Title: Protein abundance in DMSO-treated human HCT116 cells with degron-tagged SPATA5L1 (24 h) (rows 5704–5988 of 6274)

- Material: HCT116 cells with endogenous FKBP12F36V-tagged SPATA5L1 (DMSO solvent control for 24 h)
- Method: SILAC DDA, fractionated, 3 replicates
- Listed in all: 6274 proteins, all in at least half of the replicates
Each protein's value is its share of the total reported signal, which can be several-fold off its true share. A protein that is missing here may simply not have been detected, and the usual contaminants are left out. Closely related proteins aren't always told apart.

rank	gene	protein name	abundance (ppm)	found in
5704	POLR1H	DNA-directed RNA polymerase I subunit RPA12	2.7	2/3
5705	RAPH1	Ras-associated and pleckstrin homology domains-containing protein 1	2.7	2/3
5706	SSBP4	Single-stranded DNA-binding protein 4	2.7	3/3
5707	VPS41	Vacuolar protein sorting-associated protein 41 homolog	2.7	2/3
5708	RUSF1	RUS family member 1	2.7	3/3
5709	CLIC5/CLIC6	Chloride intracellular channel protein 5	2.7	3/3
5710	PIAS4	E3 SUMO-protein ligase PIAS4	2.7	2/3
5711	KLHL22	Kelch-like protein 22	2.7	2/3
5712	SSH1	Protein phosphatase Slingshot homolog 1	2.7	2/3
5713	ERCC6	DNA excision repair protein ERCC-6	2.7	2/3
5714	PITPNC1	Cytoplasmic phosphatidylinositol transfer protein 1	2.7	3/3
5715	BRMS1L	Breast cancer metastasis-suppressor 1-like protein	2.7	2/3
5716	GNG4	Guanine nucleotide-binding protein G(I)/G(S)/G(O) subunit gamma-4	2.7	2/3
5717	ZNF740	Zinc finger protein 740	2.7	3/3
5718	CDT1	DNA replication factor Cdt1	2.7	3/3
5719	MNT	Max-binding protein MNT	2.6	3/3
5720	RCE1	CAAX prenyl protease 2	2.6	2/3
5721	MGAT1	Alpha-1,3-mannosyl-glycoprotein 2-beta-N-acetylglucosaminyltransferase	2.6	2/3
5722	ANKRD50	Ankyrin repeat domain-containing protein 50	2.6	3/3
5723	F8A1	40-kDa huntingtin-associated protein	2.6	2/3
5724	MOB2	MOB kinase activator 2	2.6	3/3
5725	ABCB6	ATP-binding cassette sub-family B member 6	2.6	2/3
5726	SERINC1	Serine incorporator 1	2.6	3/3
5727	POLE2	DNA polymerase epsilon subunit 2	2.6	2/3
5728	TPRN	Taperin	2.6	2/3
5729	SNX11	Sorting nexin-11	2.6	3/3
5730	PABIR1	PPP2R1A-PPP2R2A-interacting phosphatase regulator 1	2.6	2/3
5731	PEX12	Peroxisome assembly protein 12	2.6	2/3
5732	CLK1	Dual specificity protein kinase CLK1	2.6	2/3
5733	MTRF1L	Peptide chain release factor 1-like, mitochondrial	2.6	3/3
5734	NAGS	N-acetylglutamate synthase, mitochondrial	2.6	2/3
5735	CHID1	Chitinase domain-containing protein 1	2.6	2/3
5736	TRIM41	E3 ubiquitin-protein ligase TRIM41	2.6	3/3
5737	PAM	Peptidyl-glycine alpha-amidating monooxygenase	2.6	3/3
5738	STX2	Syntaxin-2	2.6	2/3
5739	P3H3	Prolyl 3-hydroxylase 3	2.6	2/3
5740	CDCA5	Sororin	2.6	2/3
5741	CYTH1	Cytohesin-1	2.6	3/3
5742	TOR2A	Torsin-2A	2.6	3/3
5743	GPAT4	Glycerol-3-phosphate acyltransferase 4	2.6	2/3
5744	POGK	Pogo transposable element with KRAB domain	2.6	2/3
5745	OSGEPL1	tRNA N6-adenosine threonylcarbamoyltransferase, mitochondrial	2.6	2/3
5746	NBDY	Negative regulator of P-body association	2.6	2/3
5747	DDR1	Epithelial discoidin domain-containing receptor 1	2.5	2/3
5748	SORL1	Sortilin-related receptor	2.5	2/3
5749	FAIM	Fas apoptotic inhibitory molecule 1	2.5	3/3
5750	BAP1	Ubiquitin carboxyl-terminal hydrolase BAP1	2.5	3/3
5751	DHRS1	Dehydrogenase/reductase SDR family member 1	2.5	3/3
5752	PTPRS	Receptor-type tyrosine-protein phosphatase S	2.5	2/3
5753	TRIM59	Tripartite motif-containing protein 59	2.5	3/3
5754	BNIP3L	BCL2/adenovirus E1B 19 kDa protein-interacting protein 3-like	2.5	3/3
5755	NEDD4	E3 ubiquitin-protein ligase NEDD4	2.5	3/3
5756	TNFRSF6B	Tumor necrosis factor receptor superfamily member 6B	2.5	3/3
5757	MAP3K4	Mitogen-activated protein kinase kinase kinase 4	2.5	2/3
5758	ANKHD1-EIF4EBP3	ANKHD1-EIF4EBP3 readthrough	2.5	2/3
5759	EXT2	Exostosin-2	2.5	2/3
5760	ENTR1	Endosome-associated-trafficking regulator 1	2.5	2/3
5761	JUN	Transcription factor Jun	2.5	2/3
5762	ESRRA	Steroid hormone receptor ERR1	2.5	3/3
5763	MEA1	Male-enhanced antigen 1	2.5	2/3
5764	ZNF845	Zinc finger protein 845	2.5	2/3
5765	AASDH	Beta-alanine-activating enzyme	2.5	2/3
5766	USP33	Ubiquitin carboxyl-terminal hydrolase 33	2.5	2/3
5767	TCIRG1	V-type proton ATPase 116 kDa subunit a 3	2.5	3/3
5768	MTMR9	Myotubularin-related protein 9	2.5	2/3
5769	SLC7A6OS	Probable RNA polymerase II nuclear localization protein SLC7A6OS	2.5	2/3
5770	FEM1B	Protein fem-1 homolog B	2.5	2/3
5771	KANSL2	KAT8 regulatory NSL complex subunit 2	2.5	2/3
5772	ZC3HAV1L	Zinc finger CCCH-type antiviral protein 1-like	2.5	2/3
5773	SLC37A4	Glucose-6-phosphate exchanger SLC37A4	2.4	3/3
5774	TXNL4B	Thioredoxin-like protein 4B	2.4	3/3
5775	MAPKAPK5	MAP kinase-activated protein kinase 5	2.4	3/3
5776	SLC67A1	Solute carrier family 67 member A1	2.4	2/3
5777	WNT16	Protein Wnt-16	2.4	3/3
5778	KLF4	Krueppel-like factor 4	2.4	2/3
5779	NOCT	Nocturnin	2.4	2/3
5780	NAB1	NGFI-A-binding protein 1	2.4	2/3
5781	BEND3	BEN domain-containing protein 3	2.4	2/3
5782	NLRX1	NLR family member X1	2.4	3/3
5783	METTL8	tRNA N(3)-cytidine methyltransferase METTL8, mitochondrial	2.4	2/3
5784	LAGE3	EKC/KEOPS complex subunit LAGE3	2.4	2/3
5785	ORMDL1/ORMDL3	ORM1-like protein 1	2.4	2/3
5786	CORO2A	Coronin-2A	2.4	2/3
5787	MTMR14	Phosphatidylinositol-3,5-bisphosphate 3-phosphatase MTMR14	2.4	2/3
5788	KIF15	Kinesin-like protein KIF15	2.4	2/3
5789	SLC7A6	Y+L amino acid transporter 2	2.4	3/3
5790	BLTP3B	Bridge-like lipid transfer protein family member 3B	2.4	2/3
5791	CD40	Tumor necrosis factor receptor superfamily member 5	2.4	2/3
5792	ACAD11	Acyl-CoA dehydrogenase family member 11	2.4	2/3
5793	CEP78	Centrosomal protein of 78 kDa	2.4	3/3
5794	CRTC1	CREB-regulated transcription coactivator 1	2.4	3/3
5795	C15orf39	Uncharacterized protein C15orf39	2.4	2/3
5796	PARP12	Protein mono-ADP-ribosyltransferase PARP12	2.4	2/3
5797	PBX2	Pre-B-cell leukemia transcription factor 2	2.4	2/3
5798	ARMC5	Armadillo repeat-containing protein 5	2.4	2/3
5799	ATP7A	Copper-transporting ATPase 1	2.4	2/3
5800	KATNA1	Katanin p60 ATPase-containing subunit A1	2.4	2/3
5801	DNAJB2	DnaJ homolog subfamily B member 2	2.4	3/3
5802	CBX7	Chromobox protein homolog 7	2.3	2/3
5803	GCH1	GTP cyclohydrolase 1	2.3	3/3
5804	PCMTD1	Protein-L-isoaspartate O-methyltransferase domain-containing protein 1	2.3	2/3
5805	TRERF1	Transcriptional-regulating factor 1	2.3	2/3
5806	ANKRD46	Ankyrin repeat domain-containing protein 46	2.3	2/3
5807	TANC2	Protein TANC2	2.3	3/3
5808	ZFYVE19	Abscission/NoCut checkpoint regulator	2.3	2/3
5809	TRAPPC11	Trafficking protein particle complex subunit 11	2.3	2/3
5810	POTEI/POTEJ	POTE ankyrin domain family member I	2.3	3/3
5811	TMEM223	Transmembrane protein 223	2.3	2/3
5812	HMG20B	SWI/SNF-related matrix-associated actin-dependent regulator of chromatin subfamily E member 1-related	2.3	2/3
5813	FAM234A	Protein FAM234A	2.3	2/3
5814	SKIL	Ski-like protein	2.3	2/3
5815	ATF6	Cyclic AMP-dependent transcription factor ATF-6 alpha	2.3	2/3
5816	SUMF1	Formylglycine-generating enzyme	2.3	2/3
5817	NMT2	Glycylpeptide N-tetradecanoyltransferase 2	2.3	2/3
5818	PFKFB4	6-phosphofructo-2-kinase/fructose-2,6-bisphosphatase 4	2.3	2/3
5819	MFHAS1	Malignant fibrous histiocytoma-amplified sequence 1	2.3	2/3
5820	TMEM259	Membralin	2.3	2/3
5821	NEB	Nebulin	2.3	3/3
5822	ZFY/ZFX	Zinc finger Y-chromosomal protein	2.3	2/3
5823	TRIM3	Tripartite motif-containing protein 3	2.3	2/3
5824	GMEB2	Glucocorticoid modulatory element-binding protein 2	2.3	2/3
5825	SMYD2	N-lysine methyltransferase SMYD2	2.3	2/3
5826	EDEM3	ER degradation-enhancing alpha-mannosidase-like protein 3	2.3	3/3
5827	CLCC1	Chloride channel CLIC-like protein 1	2.3	2/3
5828	C2orf76	UPF0538 protein C2orf76	2.3	2/3
5829	UBE2J1	Ubiquitin-conjugating enzyme E2 J1	2.3	2/3
5830	UBOX5	RING finger protein 37	2.2	2/3
5831	TFPT	TCF3 fusion partner	2.2	2/3
5832	RNF11	RING finger protein 11	2.2	2/3
5833	OFD1	Centriole and centriolar satellite protein OFD1	2.2	2/3
5834	SLC1A3	Excitatory amino acid transporter 1	2.2	3/3
5835	UQCC6	Ubiquinol-cytochrome c reductase complex assembly factor 6	2.2	2/3
5836	TUBGCP6	Gamma-tubulin complex component 6	2.2	2/3
5837	ULBP3	UL16-binding protein 3	2.2	3/3
5838	TMX3	Protein disulfide-isomerase TMX3	2.2	3/3
5839	RECQL4	ATP-dependent DNA helicase Q4	2.2	3/3
5840	SORT1	Sortilin	2.2	2/3
5841	SYTL1	Synaptotagmin-like protein 1	2.2	2/3
5842	PLOD2	Procollagen-lysine,2-oxoglutarate 5-dioxygenase 2	2.2	2/3
5843	TMPPE	Transmembrane protein with metallophosphoesterase domain	2.2	3/3
5844	TTC14	Tetratricopeptide repeat protein 14	2.2	2/3
5845	ALDH3B1	Aldehyde dehydrogenase family 3 member B1	2.2	3/3
5846	TYW5	tRNA wybutosine-synthesizing protein 5	2.2	2/3
5847	ZDHHC3	Palmitoyltransferase ZDHHC3	2.2	3/3
5848	TTC39A	Tetratricopeptide repeat protein 39A	2.2	2/3
5849	PCLO	Protein piccolo	2.2	2/3
5850	SPG11	Spatacsin	2.2	3/3
5851	SHPRH	E3 ubiquitin-protein ligase SHPRH	2.2	2/3
5852	PPM1F	Protein phosphatase 1F	2.2	3/3
5853	BANP	Protein BANP	2.1	2/3
5854	DVL3	Segment polarity protein dishevelled homolog DVL-3	2.1	2/3
5855	TEX30	Testis-expressed protein 30	2.1	2/3
5856	MBIP	MAP3K12-binding inhibitory protein 1	2.1	2/3
5857	ZHX3	Zinc fingers and homeoboxes protein 3	2.1	2/3
5858	SENP6	Sentrin-specific protease 6	2.1	3/3
5859	FBXW8	F-box/WD repeat-containing protein 8	2.1	2/3
5860	CCDC91	Coiled-coil domain-containing protein 91	2.1	2/3
5861	KIF5A	Kinesin heavy chain isoform 5A	2.1	2/3
5862	DGKE	Diacylglycerol kinase epsilon	2.1	2/3
5863	THBS4	Thrombospondin-4	2.1	2/3
5864	LDB1	LIM domain-binding protein 1	2.1	2/3
5865	RUFY3	Protein RUFY3	2.1	2/3
5866	TRMT11	tRNA (guanine(10)-N(2))-methyltransferase TRMT11	2.1	2/3
5867	ARHGEF5	Rho guanine nucleotide exchange factor 5	2.1	2/3
5868	HPS5	BLOC-2 complex member HPS5	2.1	3/3
5869	TRAPPC8	Trafficking protein particle complex subunit 8	2.1	2/3
5870	FOXC1	Forkhead box protein C1	2.1	2/3
5871	FHIP2B	FHF complex subunit HOOK-interacting protein 2B	2.1	2/3
5872	WNK2	Serine/threonine-protein kinase WNK2	2.1	3/3
5873	BBLN	Bublin coiled-coil protein	2.1	3/3
5874	SKIC3	Superkiller complex protein 3	2.1	2/3
5875	C18orf21	UPF0711 protein C18orf21	2.1	2/3
5876	PRODH	Proline dehydrogenase 1, mitochondrial	2.1	2/3
5877	WDR54	WD repeat-containing protein 54	2.1	2/3
5878	AGAP2	Arf-GAP with GTPase, ANK repeat and PH domain-containing protein 2	2.1	2/3
5879	KCTD9	BTB/POZ domain-containing protein KCTD9	2.1	2/3
5880	NFATC2	Nuclear factor of activated T-cells, cytoplasmic 2	2.1	2/3
5881	BIRC5	Baculoviral IAP repeat-containing protein 5	2.1	3/3
5882	CDAN1	Codanin-1	2.1	2/3
5883	SLCO4A1	Solute carrier organic anion transporter family member 4A1	2	2/3
5884	SNAPC2	snRNA-activating protein complex subunit 2	2	2/3
5885	FHL1	Four and a half LIM domains protein 1	2	2/3
5886	USP20	Ubiquitin carboxyl-terminal hydrolase 20	2	2/3
5887	SECISBP2L	Selenocysteine insertion sequence-binding protein 2-like	2	3/3
5888	MUS81	Structure-specific endonuclease subunit MUS81	2	2/3
5889	MAD2L2	Mitotic spindle assembly checkpoint protein MAD2B	2	2/3
5890	GLRX2	Glutaredoxin-2, mitochondrial	2	2/3
5891	NFIL3	Nuclear factor interleukin-3-regulated protein	2	2/3
5892	CRACR2A	EF-hand calcium-binding domain-containing protein 4B	2	2/3
5893	SPEG	Striated muscle preferentially expressed protein kinase	2	3/3
5894	GRB10	Growth factor receptor-bound protein 10	2	2/3
5895	ULK3	Serine/threonine-protein kinase ULK3	2	2/3
5896	PGPEP1	Pyroglutamyl-peptidase 1	2	2/3
5897	Mgu	Uroporphyrinogen-III synthase	2	2/3
5898	NAT1	Arylamine N-acetyltransferase 1	2	3/3
5899	RCHY1	RING finger and CHY zinc finger domain-containing protein 1	2	2/3
5900	SH3BP5L	SH3 domain-binding protein 5-like	2	2/3
5901	USP43	Ubiquitin carboxyl-terminal hydrolase 43	2	2/3
5902	LIN9	Protein lin-9 homolog	2	3/3
5903	CSNK1G1	Casein kinase I isoform gamma-1	2	2/3
5904	AGPAT4	1-acyl-sn-glycerol-3-phosphate acyltransferase delta	2	2/3
5905	IFT57	Intraflagellar transport protein 57 homolog	2	3/3
5906	VMA21	Vacuolar ATPase assembly integral membrane protein VMA21	2	2/3
5907	MOSPD2	Motile sperm domain-containing protein 2	2	2/3
5908	PTDSS2	Phosphatidylserine synthase 2	2	2/3
5909	KIAA0930	Uncharacterized protein KIAA0930	2	3/3
5910	LYRM1	LYR motif-containing protein 1	2	3/3
5911	TICAM1	TIR domain-containing adapter molecule 1	1.9	3/3
5912	MUL1	Mitochondrial ubiquitin ligase activator of NFKB 1	1.9	3/3
5913	KLF3	Krueppel-like factor 3	1.9	2/3
5914	PTPN9	Tyrosine-protein phosphatase non-receptor type 9	1.9	2/3
5915	F10	Coagulation factor X	1.9	2/3
5916	PRR14	Proline-rich protein 14	1.9	2/3
5917	CCDC117	Coiled-coil domain-containing protein 117	1.9	2/3
5918	CMTM7	CKLF-like MARVEL transmembrane domain-containing protein 7	1.9	2/3
5919	ERAP1	Endoplasmic reticulum aminopeptidase 1	1.9	2/3
5920	GTSE1	G2 and S phase-expressed protein 1	1.9	2/3
5921	SEC22A	Vesicle-trafficking protein SEC22a	1.9	3/3
5922	SSH2	Protein phosphatase Slingshot homolog 2	1.9	2/3
5923	RHBDF2	Inactive rhomboid protein 2	1.9	2/3
5924	CST6	Cystatin-M	1.9	2/3
5925	CYSRT1	Cysteine-rich tail protein 1	1.9	2/3
5926	ZNF146	Zinc finger protein OZF	1.9	2/3
5927	DTL	Denticleless protein homolog	1.9	3/3
5928	BRD9	Bromodomain-containing protein 9	1.9	2/3
5929	UBXN2A	UBX domain-containing protein 2A	1.9	2/3
5930	TEDC1	Tubulin epsilon and delta complex protein 1	1.9	2/3
5931	GPN2	GPN-loop GTPase 2	1.9	2/3
5932	TP53	Cellular tumor antigen p53	1.9	2/3
5933	CABIN1	Calcineurin-binding protein cabin-1	1.9	2/3
5934	ENOSF1	Mitochondrial enolase superfamily member 1	1.9	2/3
5935	PDE4DIP	Myomegalin	1.9	2/3
5936	ING5	Inhibitor of growth protein 5	1.9	3/3
5937	MRNIP	MRN complex-interacting protein	1.9	2/3
5938	MOCOS	Molybdenum cofactor sulfurase	1.8	2/3
5939	SOCS6	Suppressor of cytokine signaling 6	1.8	2/3
5940	STIM2	Stromal interaction molecule 2	1.8	2/3
5941	SLC25A29	Mitochondrial basic amino acids transporter	1.8	2/3
5942	PTEN	Phosphatidylinositol 3,4,5-trisphosphate 3-phosphatase and dual-specificity protein phosphatase PTEN	1.8	2/3
5943	NPEPL1	Probable aminopeptidase NPEPL1	1.8	2/3
5944	TPST1	Protein-tyrosine sulfotransferase 1	1.8	2/3
5945	DERPC	Decreased expression in renal and prostate cancer protein	1.8	2/3
5946	APPL2	DCC-interacting protein 13-beta	1.8	3/3
5947	SLC27A3	Long-chain fatty acid transport protein 3	1.8	3/3
5948	KRTCAP3	Keratinocyte-associated protein 3	1.8	2/3
5949	ZNF316	Zinc finger protein 316	1.8	2/3
5950	CHM	Rab proteins geranylgeranyltransferase component A 1	1.8	2/3
5951	ZFYVE26	Zinc finger FYVE domain-containing protein 26	1.8	2/3
5952	SLC20A2	Sodium-dependent phosphate transporter 2	1.8	2/3
5953	ELK1	ETS domain-containing protein Elk-1	1.8	2/3
5954	GGNBP2	Gametogenetin-binding protein 2	1.8	2/3
5955	CINP	Cyclin-dependent kinase 2-interacting protein	1.8	2/3
5956	PCGF5	Polycomb group RING finger protein 5	1.8	3/3
5957	UBN2	Ubinuclein-2	1.8	2/3
5958	CENPU	Centromere protein U	1.8	2/3
5959	ZFHX3	Zinc finger homeobox protein 3	1.8	2/3
5960	COA1	Cytochrome c oxidase assembly factor 1 homolog	1.8	2/3
5961	MBD4	Methyl-CpG-binding domain protein 4	1.8	2/3
5962	KDM5C	Lysine-specific demethylase 5C	1.8	2/3
5963	TMX4	Thioredoxin-related transmembrane protein 4	1.8	3/3
5964	FOXP4	Forkhead box protein P4	1.8	2/3
5965	RBPMS	RNA-binding protein with multiple splicing	1.8	2/3
5966	MDM4	Protein Mdm4	1.8	3/3
5967	RYBP	RING1 and YY1-binding protein	1.8	2/3
5968	CDKN2B/CDKN2A	Cyclin-dependent kinase 4 inhibitor B	1.7	3/3
5969	PEX13	Peroxisomal membrane protein PEX13	1.7	2/3
5970	ULBP2/RAET1L/RAET1G	UL16-binding protein 2	1.7	3/3
5971	NSD1	Histone-lysine N-methyltransferase, H3 lysine-36 specific	1.7	2/3
5972	EIF2AK1	Eukaryotic translation initiation factor 2-alpha kinase 1	1.7	2/3
5973	RAB27A	Ras-related protein Rab-27A	1.7	2/3
5974	ZCCHC14	Zinc finger CCHC domain-containing protein 14	1.7	2/3
5975	ATG14	Beclin 1-associated autophagy-related key regulator	1.7	2/3
5976	PTPRJ	Receptor-type tyrosine-protein phosphatase eta	1.7	2/3
5977	LTO1	Protein LTO1 homolog	1.7	3/3
5978	RAD51	DNA repair protein RAD51 homolog 1	1.7	3/3
5979	DIAPH3	Protein diaphanous homolog 3	1.7	2/3
5980	PRKACB	cAMP-dependent protein kinase catalytic subunit beta	1.7	2/3
5981	ICOSLG	ICOS ligand	1.7	2/3
5982	TBX3	T-box transcription factor TBX3	1.7	2/3
5983	AKIRIN2	Akirin-2	1.7	2/3
5984	MAZ	MYC associated zinc finger protein	1.7	2/3
5985	ELF2	ETS-related transcription factor Elf-2	1.7	2/3
5986	RTL8C	Retrotransposon Gag-like protein 8C	1.7	2/3
5987	USP54	Ubiquitin carboxyl-terminal hydrolase 54	1.7	2/3
5988	TEPSIN	AP-4 complex accessory subunit Tepsin	1.7	2/3